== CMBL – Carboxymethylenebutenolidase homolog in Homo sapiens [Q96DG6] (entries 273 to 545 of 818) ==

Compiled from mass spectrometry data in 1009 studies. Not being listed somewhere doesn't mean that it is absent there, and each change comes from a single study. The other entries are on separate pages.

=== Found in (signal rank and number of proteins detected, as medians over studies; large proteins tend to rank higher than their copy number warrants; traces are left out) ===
  SH-SY5Y cells | rank 2000 of 7500 (13 studies, middle half 1700 to 2300)
  renal proximal tubular epithelial cells | rank 2000 of 7500 (1 study)
  hippocampus | rank 1500 of 4200 (3 studies, 970 to 2800)
  MRC-5 cells | rank 1600 of 4700 (2 studies, 890 to 2300)
  MCF7-TR cells | rank 840 of 1300 (1 study)
  distal colon | rank 930 of 1600 (1 study)
  parietal cortex | rank 1400 of 3700 (1 study)
  temporal lobe | rank 1400 of 3800 (1 study)
  renal proximal tubular epithelial cells (Homo sapiens with BK polyomavirus) | rank 2000 of 7500 (1 study)
  LUHMES cells | rank 1600 of 4700 (2 studies, 1400 to 1800)
  gastric cancer cell lines | rank 2000 of 7500 (1 study)
  limbal epithelial stem cells | rank 1500 of 4100 (1 study)
  ARPE-19 cells | rank 1900 of 6600 (2 studies, 1100 to 2700)
  cerebellum | rank 1500 of 3800 (3 studies, 1000 to 1700)
  Hs 766T cells | rank 1200 of 2400 (2 studies, 1000 to 1300)
  cardiac fibroblasts | rank 1500 of 3900 (1 study)
  lung adenocarcinoma cells | rank 2000 of 7100 (2 studies, 1300 to 2700)
  HT-1080 cells | rank 1700 of 5000 (5 studies, 990 to 1900)
  MKN cells | rank 1100 of 2200 (1 study)
  seminal vesicle | rank 1000 of 1800 (1 study)
  HEL92.1.7 cells | rank 1900 of 5800 (1 study)
  VL-17A cells | rank 1900 of 6100 (1 study)
  vertebra | rank 1800 of 5700 (1 study)
  RKO cells | rank 1800 of 5200 (9 studies, middle half 1600 to 2100)
  nasal epithelium ALI culture | rank 1600 of 4300 (1 study)
  LP-1 cells | rank 2200 of 8100 (1 study)
  pelvis bone marrow | rank 1800 of 5500 (1 study)
  EGI-1 cells | rank 1900 of 5800 (1 study)
  trigeminal ganglion | rank 1200 of 2300 (1 study)
  PNT1A cells | rank 1800 of 5300 (1 study)
  DLD-1 cells | rank 1700 of 4600 (7 studies, 1100 to 2400)
  NLF cells | rank 1500 of 3600 (1 study)
  A549 cells (Homo sapiens with Influenza A virus) | rank 2100 of 7100 (4 studies, 1100 to 4000)
  BJ fibroblasts | rank 1200 of 2500 (1 study)
  pancreatic stroma | rank 1100 of 2000 (1 study)
  hepatic progenitor cells | rank 1500 of 3400 (1 study)
  SW1990 cells | rank 2100 of 7000 (1 study)
  bone marrow mesenchymal stromal cells | rank 1900 of 5800 (1 study)
  HFF-1 cells | rank 1700 of 4700 (4 studies, 1000 to 1800)
  BT-549 cells | rank 2100 of 7000 (3 studies, 2000 to 2300)
  A549 cells | rank 2000 of 6500 (24 studies, middle half 1700 to 2700)
  DKFZ-BT40 cells | rank 1900 of 5600 (1 study)
  mural thrombus | rank 1100 of 1700 (1 study)
  intervertebral disc | rank 950 of 1400 (1 study)
  myoblasts | rank 1500 of 3400 (1 study)
  occipital cortex | rank 1600 of 3800 (1 study)
  RERF-LC-KJ cells | rank 1500 of 3300 (1 study)
  MDA-MB-231 cells | rank 1700 of 4500 (29 studies, middle half 1300 to 2000)
  A375 cells | rank 2000 of 6000 (12 studies, middle half 1900 to 2600)
  T47D cells | rank 1700 of 4300 (8 studies, middle half 1300 to 1800)
  IMR-90 cells | rank 2200 of 7500 (1 study)
  A431/CCKBR cells | rank 1500 of 3500 (1 study)
  bile duct | rank 1400 of 2800 (2 studies, 440 to 2300)
  BJ-5ta cells | rank 2100 of 6400 (1 study)
  CFPAC-1 cells | rank 1200 of 2200 (2 studies, 1000 to 1400)
  nasal mucosa | rank 1700 of 4000 (1 study)
  meibomian gland carcinoma cells | rank 1600 of 3800 (1 study)
  olfactory mucosa | rank 1500 of 3300 (1 study)
  thyroid | rank 1200 of 1900 (1 study)
  nasal epithelium ALI culture (Homo sapiens with Severe acute respiratory syndrome coronavirus 2) | rank 1700 of 4300 (1 study)
  NCI-H1650 cells | rank 1500 of 3300 (1 study)
  hippocampal graft (Homo sapiens with Mus musculus) | rank 2400 of 7600 (1 study)
  Tig120 fibroblasts | rank 1600 of 3500 (1 study)
  testis | rank 2100 of 5700 (1 study)
  H4 cells | rank 2000 of 5100 (1 study)
  anterior lens capsule | rank 2000 of 5500 (1 study)
  K029A cells | rank 2200 of 6600 (1 study)
  blood platelets | rank 1800 of 4100 (1 study)
  OE33 cells | rank 1700 of 3700 (1 study)
  CD34+ hematopoietic stem/progenitor cells | rank 2300 of 7000 (1 study)
  carotid atherosclerotic plaque | rank 1500 of 3000 (2 studies, 1100 to 1900)
  SUIT-2 cells | rank 1300 of 2300 (2 studies, 1200 to 1400)
  H292 cells | rank 1100 of 1700 (1 study)
  SW620 cells | rank 2200 of 6700 (4 studies, 1600 to 2400)
  myoblasts (Homo sapiens with Zika virus) | rank 1600 of 3300 (1 study)
  iPSC-derived podocytes | rank 1600 of 3400 (1 study)
  SKM-1 cells | rank 2100 of 6000 (1 study)
  dermal microvascular endothelial cells | rank 2300 of 6700 (2 studies, 1500 to 3100)
  SK-N-BE(2) cells | rank 2300 of 6600 (2 studies, 2000 to 2500)
  amygdala | rank 1200 of 1700 (1 study)
  bladder cancer cell lines | rank 2000 of 4900 (1 study)
  ovarian tumor | rank 2400 of 7300 (3 studies, 1600 to 3100)
  LM2 cells | rank 2400 of 7400 (1 study)
  middle temporal gyrus | rank 1600 of 3200 (1 study)
  dorsolateral prefrontal cortex | rank 1500 of 2800 (1 study)
  iPSC-derived cardiomyocytes | rank 2300 of 6500 (3 studies, 2000 to 5400)
  PANC-1 and stellate cell co-culture | rank 1300 of 2000 (1 study)
  high-grade glioma | rank 1900 of 4600 (1 study)
  OKF6/TERT1 cells | rank 1800 of 4100 (1 study)
  alveolar type 2 epithelial cells | rank 1500 of 2600 (1 study)
  skull | rank 1900 of 4200 (2 studies, 1800 to 2000)
  pancreatic cancer cells | rank 2400 of 7000 (2 studies, 2300 to 2600)
  SK-N-BE(2) cells (Homo sapiens with Human alphaherpesvirus 3) | rank 2200 of 5600 (1 study)
  HUVEC | rank 2300 of 6500 (5 studies, 1600 to 3400)
  AMO-1 cells | rank 2100 of 5300 (1 study)
  thyroid gland | rank 1900 of 4100 (2 studies, 1700 to 2100)
  SK-HEP-1 cells | rank 1800 of 3600 (1 study)
  kidney organoids | rank 1800 of 3800 (2 studies, 1500 to 2100)
  embryonic stem cells | rank 2800 of 9300 (2 studies, 2800 to 2900)
  tear fluid | rank 1600 of 3000 (5 studies, 640 to 1700)
  Calu-3 cells (Homo sapiens with Severe acute respiratory syndrome coronavirus 2) | rank 2600 of 7400 (4 studies, 1600 to 3200)
  cytotrophoblast progenitor cells | rank 1600 of 2900 (1 study)
  ventricular zone | rank 1500 of 2600 (1 study)
  HEK293T cells | rank 2300 of 5700 (34 studies, middle half 1900 to 2900)
  cholangiocytes | rank 2600 of 7500 (1 study)
  NT2-D1 cells | rank 2100 of 4800 (1 study)
  WI-38 cells | rank 1500 of 2500 (1 study)
  U2OS cells | rank 2500 of 6600 (9 studies, middle half 2100 to 2700)
  cardiac organoids | rank 2200 of 5200 (2 studies, 2100 to 2300)
  neural stem cells | rank 2800 of 8400 (2 studies, 2400 to 3200)
  anus | rank 1500 of 2600 (1 study)
  stem cell-derived cardiomyocyte aggregates | rank 1900 of 4000 (1 study)
  mitral valve | rank 1700 of 3000 (1 study)
  cancer-associated fibroblasts | rank 2500 of 6700 (2 studies, 2400 to 2600)
  ovarian carcinoma | rank 2000 of 4400 (1 study)
  pluripotent stem cell-derived neurons | rank 2000 of 4100 (1 study)
  sensorimotor cortex | rank 1700 of 3200 (1 study)
  MM.1S cells | rank 2600 of 6800 (5 studies, 1800 to 4100)
  iPSC-derived myoblasts | rank 2300 of 5700 (1 study)
  BeWo b30 cells | rank 2000 of 4000 (1 study)
  HPNE cells | rank 2200 of 4900 (1 study)
  AML cells | rank 2300 of 5400 (2 studies, 1300 to 3300)
  1321N1 cells | rank 3300 of 11000 (1 study)
  Kasumi-1 cells | rank 2100 of 4500 (3 studies, 830 to 2100)
  KURAMOCHI cells | rank 2200 of 5100 (1 study)
  carotid artery | rank 1500 of 2200 (1 study)
  Ewing sarcoma cells | rank 2700 of 7300 (1 study)
  TIG-3 cells | rank 2600 of 6700 (1 study)
  epithelial cells | rank 1700 of 2900 (1 study)
  HUVEC-CS cells | rank 2500 of 5900 (1 study)
  astrocytes | rank 2200 of 4800 (2 studies, 940 to 3500)
  honeycomb cyst airway | rank 1900 of 3500 (1 study)
  HCC1937 cells | rank 2100 of 4100 (1 study)
  head and neck squamous cell carcinoma tumor | rank 3200 of 9200 (1 study)
  HFFF-TERT fibroblasts | rank 2700 of 6900 (2 studies, 1700 to 3700)
  cortical organoids | rank 2300 of 4900 (4 studies, 940 to 2900)
  prostate cancer cells | rank 3000 of 8400 (2 studies, 1200 to 4800)
  vertebra bone marrow | rank 2400 of 5400 (1 study)
  tumor | rank 2600 of 6200 (1 study)
  dental pulp stem cells | rank 2200 of 4400 (1 study)
  Capan-2 cells | rank 1600 of 2400 (3 studies, 1200 to 2200)
  teratoma | rank 2000 of 3400 (1 study)
  BT12 cells | rank 1600 of 2400 (1 study)
  HPAF-II cells | rank 2100 of 3800 (2 studies, 1700 to 2500)
  urinary bladder | rank 2300 of 4600 (1 study)
  iris | rank 1800 of 2800 (1 study)
  hepatocyte-like cells | rank 1900 of 3300 (1 study)
  Caco-2 cells | rank 2500 of 5200 (5 studies, 820 to 2900)
  temporal cortex | rank 2400 of 4800 (2 studies, 2000 to 2700)
  LS1034 cells | rank 3000 of 7900 (1 study)
  luminal progenitor cells | rank 2600 of 5800 (1 study)
  induced pluripotent stem cells | rank 3000 of 7800 (12 studies, middle half 2200 to 3900)
  skin tumor | rank 2800 of 6500 (1 study)
  olfactory neuroepithelial cells | rank 1900 of 2900 (1 study)
  293T cells (Homo sapiens with Severe acute respiratory syndrome coronavirus 2) | rank 3000 of 7600 (1 study)
  Huh7 cells (Homo sapiens with Severe acute respiratory syndrome coronavirus 2) | rank 2600 of 5900 (2 studies, 1400 to 3900)
  osteosarcoma cells | rank 2900 of 7100 (1 study)
  RD cells (Homo sapiens with Enterovirus A71) | rank 1800 of 2600 (1 study)
  fibroblasts (Homo sapiens with Murine respirovirus) | rank 3000 of 7300 (1 study)
  stem cell-derived cerebral organoids | rank 2600 of 5600 (1 study)
  A549-ACE2 cells | rank 2600 of 5700 (3 studies, 2500 to 3500)
  bronchial epithelial cells | rank 2300 of 4600 (2 studies, 1400 to 3300)
  A549 cells (Homo sapiens with Influenza B virus) | rank 2500 of 5300 (1 study)
  HFF-1 cells (Homo sapiens with Human betaherpesvirus 5) | rank 2500 of 5100 (1 study)
  cultured breast cell line | rank 2900 of 6900 (1 study)
  brain microvascular endothelial cells | rank 2400 of 4900 (5 studies, 1900 to 3800)
  iPSC-derived cardiac cells | rank 2900 of 6800 (1 study)
  lentoid bodies | rank 3300 of 8700 (1 study)
  A549-hACE2 cells | rank 2900 of 6700 (1 study)
  diffuse intrinsic pontine glioma cells | rank 1800 of 2600 (1 study)
  frontal lobe | rank 1900 of 3000 (1 study)
  mesenchymal stem cells | rank 2600 of 5400 (2 studies, 2000 to 3200)
  U251 cells | rank 2900 of 6600 (2 studies, 2600 to 3100)
  293T cells | rank 3100 of 7600 (1 study)
  Hs 578T cells | rank 2700 of 5800 (1 study)
  A549-ACE2 cells (Homo sapiens with Severe acute respiratory syndrome coronavirus 2) | rank 2700 of 5700 (3 studies, 2200 to 3400)
  NCI-H23 cells | rank 2700 of 6100 (2 studies, 1900 to 3600)
  A549-hACE2 cells (Homo sapiens with Severe acute respiratory syndrome coronavirus 2) | rank 2900 of 6700 (1 study)
  HBEC3-KT cells | rank 2400 of 4600 (1 study)
  osteoblasts | rank 3000 of 7100 (1 study)
  HFFF-TERT fibroblasts (Homo sapiens with Vaccinia virus) | rank 3000 of 6900 (2 studies, 2100 to 3800)
  C3A cells | rank 2100 of 3400 (1 study)
  skin fibroblasts | rank 2400 of 4500 (5 studies, 660 to 3100)
  induced neurons | rank 3200 of 8000 (2 studies, 2900 to 3500)
  Purkinje cells | rank 2100 of 3400 (1 study)
  SQ20B cells | rank 2000 of 3200 (1 study)
  myotubes | rank 2500 of 4800 (1 study)
  KG-1a cells | rank 2800 of 6000 (1 study)
  iPSC-derived midbrain progenitor cells | rank 3000 of 6700 (1 study)
  Caco-2 cells (Homo sapiens with Severe acute respiratory syndrome coronavirus 2) | rank 2600 of 5100 (4 studies, 1700 to 3400)
  valve interstitial cells | rank 3200 of 7600 (1 study)
  Calu-3 cells | rank 3100 of 7400 (2 studies, 2300 to 4000)
  HFF-1 cells (Homo sapiens with Monkeypox virus) | rank 2000 of 3000 (1 study)
  HEK293T cells (Homo sapiens with Severe acute respiratory syndrome coronavirus 2) | rank 2700 of 5200 (1 study)
  HGEK-16 gingival keratinocytes (Homo sapiens with Aggregatibacter actinomycetemcomitans) | rank 2100 of 3300 (1 study)
  coronary artery endothelial cells | rank 2500 of 4800 (2 studies, 2400 to 2700)
  bone marrow plasma cells | rank 2600 of 4900 (2 studies, 1400 to 3800)
  paraganglioma | rank 2200 of 3500 (1 study)
  RD cells | rank 3200 of 7700 (2 studies, 3000 to 3500)
  aortic smooth muscle cells | rank 2700 of 5300 (1 study)
  fibroblasts | rank 3000 of 6800 (3 studies, 3000 to 3100)
  stem cell-derived islets | rank 2500 of 4700 (1 study)
  fibroblasts (Homo sapiens with human cytomegalovirus) | rank 3000 of 6600 (1 study)
  cultured cancer cells | rank 3400 of 8300 (1 study)
  retinal pigment epithelium | rank 3200 of 7100 (1 study)
  MEL202 R625G-DEG cells | rank 3300 of 7900 (1 study)
  A431 cells | rank 3400 of 8000 (2 studies, 1200 to 5600)
  CD34+ bone marrow cells | rank 2400 of 4100 (1 study)
  microglia | rank 3300 of 7200 (1 study)
  granulosa cells | rank 2600 of 4600 (1 study)
  pleura | rank 2900 of 5500 (1 study)
  bone marrow mesenchymal progenitor cells | rank 2300 of 3500 (1 study)
  bone marrow mesenchymal stem cells | rank 2900 of 5500 (2 studies, 2300 to 3600)
  hTERT RPE-1 cells | rank 3500 of 7800 (2 studies, 2100 to 4900)
  2102Ep cells | rank 2200 of 3200 (1 study)
  OV231 cells | rank 3400 of 7200 (1 study)
  induced hepatocytes | rank 3000 of 5900 (1 study)
  JHOC-5 cells | rank 3300 of 6900 (2 studies, 1500 to 5100)
  keratinocytes | rank 2600 of 4200 (3 studies, 2400 to 2600)
  HL-60 cells | rank 3100 of 5900 (1 study)
  SCC-25 cells | rank 2300 of 3300 (1 study)
  LX-2 cells | rank 3400 of 7300 (2 studies, 1700 to 5200)
  H9 embryonic stem cells | rank 2700 of 4600 (1 study)
  HGEK-16 gingival keratinocytes (Homo sapiens with Aggregatibacter aphrophilus) | rank 2300 of 3300 (1 study)
  PEER cells | rank 2400 of 3400 (1 study)
  HFFF-TERT fibroblasts (Homo sapiens with Human betaherpesvirus 5) | rank 3600 of 7800 (1 study)
  COR-L24 cells | rank 3700 of 8500 (1 study)
  HFFF2 cells (Homo sapiens with Human betaherpesvirus 5) | rank 3400 of 6800 (1 study)
  MOLM-13 cells | rank 2500 of 3800 (1 study)
  foreskin fibroblasts | rank 2900 of 5100 (2 studies, 1700 to 4100)
  iPSC-derived endothelial cells | rank 3400 of 6700 (1 study)
  A375R cells | rank 3100 of 5600 (1 study)
  HepAD38 cells | rank 2700 of 4400 (1 study)
  N/TERT keratinocytes | rank 2900 of 4700 (1 study)
  iPSC-derived neurons | rank 3800 of 8100 (3 studies, 1500 to 5300)
  DKFZ-BT66 cells | rank 3200 of 5700 (1 study)
  iPSC-derived cardiomyocyte differentiation culture | rank 2800 of 4400 (1 study)
  MUTZ-3 cells | rank 2700 of 4200 (1 study)
  CD4+CCR6+ T cells | rank 3000 of 5000 (1 study)
  occipital artery | rank 2700 of 4200 (1 study)
  skin | rank 2700 of 4200 (4 studies, 1300 to 3100)
  umbilical vein endothelial cells | rank 3300 of 5900 (3 studies, 2500 to 3300)
  SNU-423 cells | rank 3500 of 6600 (1 study)
  endometrium | rank 2700 of 4000 (1 study)
  Huh7 cells | rank 3800 of 7600 (7 studies, 960 to 4400)
  SCC13 cells | rank 2900 of 4400 (1 study)
  Huh7 xenograft tumor (Homo sapiens with Mus musculus) | rank 3000 of 4400 (1 study)
  D283 Med cells | rank 4400 of 9600 (1 study)
  A549-ACE2 cells (Homo sapiens with Severe acute respiratory syndrome-related coronavirus) | rank 3400 of 5700 (1 study)
  KG-1 cells | rank 3500 of 6000 (1 study)
  urothelial cells (Homo sapiens with BK polyomavirus) | rank 3900 of 7500 (1 study)
  SK-N-SH cells (Homo sapiens with Severe acute respiratory syndrome coronavirus 2) | rank 3200 of 4600 (1 study)
  IGROV1 cells | rank 3300 of 5200 (1 study)
  SK-N-BE(2)-C cells | rank 3200 of 4700 (1 study)
  A549 cells (Homo sapiens with Human adenovirus C serotype 5) | rank 3500 of 5600 (1 study)
  tumor pericytes | rank 3600 of 5600 (1 study)
  urothelial cells | rank 4100 of 7500 (1 study)
  liver sinusoidal endothelial cells | rank 4000 of 6800 (1 study)
  iPSC-derived macrophages | rank 4600 of 9100 (1 study)
  DAOY cells | rank 4100 of 7000 (1 study)
  bronchial epithelial cells (Homo sapiens with Severe acute respiratory syndrome coronavirus 2) | rank 3600 of 5400 (1 study)
  bronchial epithelial cells (Homo sapiens with Severe acute respiratory syndrome-related coronavirus) | rank 3700 of 5400 (1 study)
  PLB-985 cells | rank 3800 of 5900 (1 study)
  BE(2)-C cells | rank 4300 of 7400 (1 study)
  KYSE-270 cells | rank 4600 of 8300 (1 study)
  SW480 cells | rank 4600 of 8200 (4 studies, 2000 to 5100)
  hepatic stellate cells | rank 4100 of 6400 (1 study)
  hESC-derived organoids | rank 4300 of 7200 (1 study)
  OPM-2 cells | rank 4700 of 8100 (1 study)
  Huh7 cells (Homo sapiens with SARS coronavirus) | rank 4200 of 6500 (1 study)
  embryoid bodies | rank 4500 of 7200 (1 study)
  AC16 cells | rank 4200 of 6500 (2 studies, 4200 to 4300)
  SU.86.86 cells | rank 4700 of 7900 (1 study)